**RNA-bound proteome of human KU812 leukemia cells after RUNX1 depletion**

RUNX1 is a transcription factor that is essential for blood formation. In chronic myeloid leukemia, RUNX1 is often mutated or fused (for example to MECOM/EVI1) as the disease progresses to blast phase. Here, RUNX1 was depleted in the blast-phase CML cell line KU812 and compared with control cells. RNA-crosslinked proteins were captured in both by orthogonal organic phase separation and quantified by tandem-mass-tag mass spectrometry.

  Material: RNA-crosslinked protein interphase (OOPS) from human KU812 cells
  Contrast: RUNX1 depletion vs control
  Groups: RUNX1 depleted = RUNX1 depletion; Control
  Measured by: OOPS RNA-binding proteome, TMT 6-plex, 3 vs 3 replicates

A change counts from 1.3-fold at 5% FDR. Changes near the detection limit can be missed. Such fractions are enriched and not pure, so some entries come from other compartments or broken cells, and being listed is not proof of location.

Of 1389 proteins tested, 77 were higher and 84 lower in “RUNX1 depleted” than in “Control”.

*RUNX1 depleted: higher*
  ANXA1, Annexin A1: 6.5×, 3/3 agree
  MSI2, Musashi RNA binding protein 2: 5.2×, 3/3 agree
  PROCR, Endothelial protein C receptor: 3.3×, 3/3 agree
  VIM, Vimentin: 2.9×, 3/3 agree
  CALB1, Calbindin: 2.8×, 3/3 agree
  AK4, Adenylate kinase 4, mitochondrial: 2.4×, 3/3 agree
  SAMSN1, SAM domain-containing protein SAMSN-1: 2.3×, 3/3 agree
  FDFT1, Squalene synthase: 2.2×, 3/3 agree
  PBK, Lymphokine-activated killer T-cell-originated protein kinase: 2.1×, 3/3 agree
  TPM4, Tropomyosin alpha-4 chain: 2×, 3/3 agree
  MMAB, Corrinoid adenosyltransferase MMAB: 2×, 3/3 agree
  TNFRSF8, Tumor necrosis factor receptor superfamily member 8: 2×, 3/3 agree
  ACP1, Low molecular weight phosphotyrosine protein phosphatase: 1.9×, 3/3 agree
  CTSC, Cathepsin C: 1.9×, 3/3 agree
  SCARB2, Scavenger receptor class B member 2: 1.9×, 3/3 agree
  ELOC, Elongin-C: 1.9×, 3/3 agree
  TFB1M, Dimethyladenosine transferase 1, mitochondrial: 1.8×, 3/3 agree
  PHGDH, D-3-phosphoglycerate dehydrogenase: 1.8×, 3/3 agree
  STUB1, E3 ubiquitin-protein ligase CHIP: 1.8×, 3/3 agree
  ANXA6, Annexin A6: 1.8×, 3/3 agree
  ETFB, Electron transfer flavoprotein subunit beta: 1.8×, 3/3 agree
  SRP9, Signal recognition particle 9 kDa protein: 1.7×, 3/3 agree
  TIMM44, Mitochondrial import inner membrane translocase subunit TIM44: 1.7×, 3/3 agree
  S100A11, Protein S100-A11: 1.7×, 3/3 agree
  FECH, Ferrochelatase, mitochondrial: 1.7×, 3/3 agree
  GLRX5, Glutaredoxin-related protein 5, mitochondrial: 1.7×, 3/3 agree
  MTHFD2, Bifunctional methylenetetrahydrofolate dehydrogenase/cyclohydrolase, mitochondrial: 1.7×, 3/3 agree
  PRDX5, Peroxiredoxin-5, mitochondrial: 1.7×, 3/3 agree
  RPL38, Large ribosomal subunit protein eL38: 1.7×, 3/3 agree
  HGH1, Protein HGH1 homolog: 1.7×, 3/3 agree
  RAB27A, Ras-related protein Rab-27A: 1.6×, 3/3 agree
  APRT, Adenine phosphoribosyltransferase: 1.6×, 3/3 agree
  SNU13, Ribonucloprotein: 1.6×, 3/3 agree
  COMT, Catechol O-methyltransferase: 1.6×, 3/3 agree
  YRDC, Threonylcarbamoyl-AMP synthase: 1.6×, 3/3 agree
  UCHL5, Ubiquitin carboxyl-terminal hydrolase isozyme L5: 1.6×, 3/3 agree
  NTMT1, N-terminal Xaa-Pro-Lys N-methyltransferase 1: 1.6×, 3/3 agree
  ZC3H8, Zinc finger CCCH domain-containing protein 8: 1.6×, 3/3 agree
  GRPEL1, GrpE protein homolog 1, mitochondrial: 1.6×, 3/3 agree
  MRPL50, Large ribosomal subunit protein mL50: 1.5×, 3/3 agree
  PPA1, Inorganic pyrophosphatase: 1.5×, 3/3 agree
  TUBB6, Tubulin beta-6 chain: 1.5×, 3/3 agree
  RCSD1, CapZ-interacting protein: 1.5×, 3/3 agree
  MANF, Mesencephalic astrocyte-derived neurotrophic factor: 1.5×, 3/3 agree
  GLO1, Lactoylglutathione lyase: 1.5×, 3/3 agree
  PPID, Peptidyl-prolyl cis-trans isomerase D: 1.5×, 3/3 agree
  BAG2, BAG family molecular chaperone regulator 2: 1.5×, 3/3 agree
  NDUFA2, NADH dehydrogenase [ubiquinone] 1 alpha subcomplex subunit 2: 1.5×, 3/3 agree
  MRPL41, Large ribosomal subunit protein mL41: 1.5×, 3/3 agree
  YARS2, Tyrosine--tRNA ligase, mitochondrial: 1.5×, 3/3 agree
  CBFB, Core-binding factor subunit beta: 1.5×, 3/3 agree
  ITGAV, Integrin subunit alpha V: 1.5×, 3/3 agree
  NAP1L1, Nucleosome assembly protein 1 like 1: 1.5×, 3/3 agree
  PCMT1, Protein-L-isoaspartate(D-aspartate) O-methyltransferase: 1.5×, 3/3 agree
  CCDC124, Coiled-coil domain-containing protein 124: 1.5×, 3/3 agree
  HSPE1, 10 kDa heat shock protein, mitochondrial: 1.5×, 3/3 agree
  CLNS1A, Methylosome subunit pICln: 1.5×, 3/3 agree
  PPIL1, Peptidyl-prolyl cis-trans isomerase-like 1: 1.5×, 3/3 agree
  NDUFS3, NADH dehydrogenase [ubiquinone] iron-sulfur protein 3, mitochondrial: 1.5×, 3/3 agree
  BOLA2, BolA-like protein 2: 1.5×, 3/3 agree
  BZW1, eIF5-mimic protein 2: 1.5×, 3/3 agree
  FCGR2A, Low affinity immunoglobulin gamma Fc region receptor II-a: 1.4×, 3/3 agree
  SRSF9, Serine and arginine rich splicing factor 9: 1.4×, 3/3 agree
  UBE2S, Ubiquitin conjugating enzyme E2 S: 1.4×, 3/3 agree
  SH3GL1, Endophilin-A2: 1.4×, 3/3 agree
  KPNA2, Importin subunit alpha-1: 1.4×, 3/3 agree
  RPS12, Small ribosomal subunit protein eS12: 1.4×, 3/3 agree
  TBCA, Tubulin-specific chaperone A: 1.4×, 3/3 agree
  CKB, Creatine kinase B-type: 1.4×, 3/3 agree
  ELOB, Elongin-B: 1.4×, 3/3 agree
  SHMT2, Serine hydroxymethyltransferase, mitochondrial: 1.4×, 3/3 agree
  DCUN1D5, DCN1-like protein 5: 1.4×, 3/3 agree
  LMAN1, Protein ERGIC-53: 1.4×, 3/3 agree
  MRPS28, Small ribosomal subunit protein bS1m: 1.4×, 3/3 agree
  FTL, Ferritin light chain: 1.4×, 3/3 agree
  ATXN10, Ataxin-10: 1.4×, 3/3 agree
  PDIA6, Protein disulfide-isomerase A6: 1.3×, 3/3 agree

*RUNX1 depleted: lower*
  MCAM, Cell surface glycoprotein MUC18: 2.5×, 3/3 agree
  GP1BB, Platelet glycoprotein Ib beta chain: 2.5×, 3/3 agree
  CA1, Carbonic anhydrase: 2.4×, 3/3 agree
  DDX23, Probable ATP-dependent RNA helicase DDX23: 2.2×, 3/3 agree
  PKLR, Pyruvate kinase PKLR: 2.2×, 3/3 agree
  CIT, Citron Rho-interacting kinase: 2.2×, 3/3 agree
  HMBS, hydroxymethylbilane synthase: 2.2×, 3/3 agree
  HYOU1, Hypoxia up-regulated protein 1: 2.1×, 3/3 agree
  WDR43, WD repeat-containing protein 43: 2.1×, 3/3 agree
  HNRNPU, Heterogeneous nuclear ribonucleoprotein U: 2.1×, 3/3 agree
  CELF2, CUGBP Elav-like family member 2: 2×, 3/3 agree
  TOP1, DNA topoisomerase 1: 2×, 3/3 agree
  SSRP1, FACT complex subunit SSRP1: 2×, 3/3 agree
  TIAL1, Nucleolysin TIAR: 1.9×, 3/3 agree
  ABCF1, ATP binding cassette subfamily F member 1: 1.9×, 3/3 agree
  HNRNPH2, Heterogeneous nuclear ribonucleoprotein H2: 1.9×, 3/3 agree
  VDAC2, Non-selective voltage-gated ion channel VDAC2: 1.9×, 3/3 agree
  FLNA, Filamin-A: 1.9×, 3/3 agree
  TPST2, Protein-tyrosine sulfotransferase 2: 1.9×, 3/3 agree
  U2AF2, Splicing factor U2AF 65 kDa subunit: 1.9×, 3/3 agree
  EWSR1, EWS RNA binding protein 1: 1.8×, 3/3 agree
  LMNB1, Lamin-B1: 1.8×, 3/3 agree
  FAM50A, Family with sequence similarity 50 member A: 1.8×, 3/3 agree
  GAPDH, Glyceraldehyde-3-phosphate dehydrogenase: 1.8×, 3/3 agree
  RBM14, RNA-binding protein 14: 1.8×, 3/3 agree
  CSDE1, Cold shock domain containing E1: 1.8×, 3/3 agree
  LSM14A, Protein LSM14 homolog A: 1.8×, 3/3 agree
  TIA1, TIA1 cytotoxic granule associated RNA binding protein: 1.8×, 3/3 agree
  HNRNPA0, Heterogeneous nuclear ribonucleoprotein A0: 1.8×, 3/3 agree
  SF3B4, Splicing factor 3b subunit 4: 1.8×, 3/3 agree
  CHD2, Chromodomain-helicase-DNA-binding protein 2: 1.7×, 3/3 agree
  DDX46, RNA helicase: 1.7×, 3/3 agree
  EIF3A, Eukaryotic translation initiation factor 3 subunit A: 1.7×, 3/3 agree
  PRP4K, Serine/threonine-protein kinase PRP4 homolog: 1.7×, 3/3 agree
  RCC2, Protein RCC2: 1.7×, 3/3 agree
  FSCN1, Fascin: 1.6×, 3/3 agree
  PURA, Transcriptional activator protein Pur-alpha: 1.6×, 3/3 agree
  PRRC2C, Protein PRRC2C: 1.6×, 3/3 agree
  ZNF326, DBIRD complex subunit ZNF326: 1.6×, 3/3 agree
  EIF5B, Eukaryotic translation initiation factor 5B: 1.6×, 3/3 agree
  CDK11A, Cyclin-dependent kinase 11A: 1.6×, 3/3 agree
  GLG1, Golgi apparatus protein 1: 1.6×, 3/3 agree
  YTHDF3, YTH domain-containing family protein: 1.6×, 3/3 agree
  UBAP2L, Ubiquitin associated protein 2 like: 1.6×, 3/3 agree
  HSPA8, Heat shock cognate 71 kDa protein: 1.6×, 3/3 agree
  CHD1, DNA helicase: 1.6×, 3/3 agree
  PPP1R12A, Protein phosphatase 1 regulatory subunit 12A: 1.6×, 3/3 agree
  CTR9, RNA polymerase-associated protein CTR9 homolog: 1.6×, 3/3 agree
  NDRG2, Protein NDRG2: 1.6×, 3/3 agree
  MPP1, 55 kDa erythrocyte membrane protein: 1.6×, 3/3 agree
  DPP3, Dipeptidyl peptidase 3: 1.6×, 3/3 agree
  DHRS2, Dehydrogenase/reductase SDR family member 2, mitochondrial: 1.6×, 3/3 agree
  HNRNPUL2, Heterogeneous nuclear ribonucleoprotein U-like protein 2: 1.5×, 3/3 agree
  TPP1, Tripeptidyl-peptidase 1: 1.5×, 3/3 agree
  CDKN2AIP, CDKN2A-interacting protein: 1.5×, 3/3 agree
  SPEN, Msx2-interacting protein: 1.5×, 3/3 agree
  THOC2, THO complex subunit 2: 1.5×, 3/3 agree
  GTF2F1, Transcription initiation factor IIF subunit alpha: 1.5×, 3/3 agree
  KIF23, Kinesin-like protein: 1.5×, 3/3 agree
  DDX42, ATP-dependent RNA helicase DDX42: 1.5×, 3/3 agree
  RACK1, Small ribosomal subunit protein RACK1: 1.5×, 3/3 agree
  TPM1, Tropomyosin 1: 1.5×, 3/3 agree
  HNRNPF, Heterogeneous nuclear ribonucleoprotein F: 1.5×, 3/3 agree
  DKC1, Dyskerin pseudouridine synthase 1: 1.5×, 3/3 agree
  ZCCHC3, Zinc finger CCHC domain-containing protein 3: 1.5×, 3/3 agree
  APEX1, DNA repair nuclease/redox regulator APEX1: 1.5×, 3/3 agree
  HNRNPA1, Heterogeneous nuclear ribonucleoprotein A1: 1.5×, 3/3 agree
  EIF3D, Eukaryotic translation initiation factor 3 subunit D: 1.5×, 3/3 agree
  SLTM, SAFB-like transcription modulator: 1.5×, 3/3 agree
  HTATSF1, 17S U2 SnRNP complex component HTATSF1: 1.4×, 3/3 agree
  RBM39, RNA-binding protein 39: 1.4×, 3/3 agree
  MSN, Moesin: 1.4×, 3/3 agree
  FBL, rRNA 2'-O-methyltransferase fibrillarin: 1.4×, 3/3 agree
  PABPC4, Polyadenylate-binding protein: 1.4×, 3/3 agree
  TWSG1, Twisted gastrulation protein homolog 1: 1.4×, 3/3 agree
  HSPH1, Heat shock protein 105 kDa: 1.4×, 3/3 agree
  SART3, Spliceosome associated factor 3, U4/U6 recycling protein: 1.4×, 3/3 agree
  NKAP, NFKB activating protein: 1.4×, 3/3 agree
  CPSF7, Cleavage and polyadenylation specificity factor subunit 7: 1.4×, 3/3 agree
  RBM22, Pre-mRNA-splicing factor RBM22: 1.4×, 3/3 agree
  VCP, Transitional endoplasmic reticulum ATPase: 1.4×, 3/3 agree
  RBBP6, E3 ubiquitin-protein ligase RBBP6: 1.4×, 3/3 agree
  SCAF1, Splicing factor, arginine/serine-rich 19: 1.4×, 3/3 agree
  CD63, Tetraspanin: 1.4×, 3/3 agree

Lower levels after RUNX1 depletion include erythroid and megakaryocytic proteins: carbonic anhydrase 1, PKLR, hydroxymethylbilane synthase and GP1BB. Several established RNA-binding proteins are also lower, including HNRNPU, HNRNPA1, TIAL1, U2AF2, EWSR1 and CSDE1. Because the method captures crosslinked proteins, a difference can reflect a change in total protein level, a change in RNA binding, or both.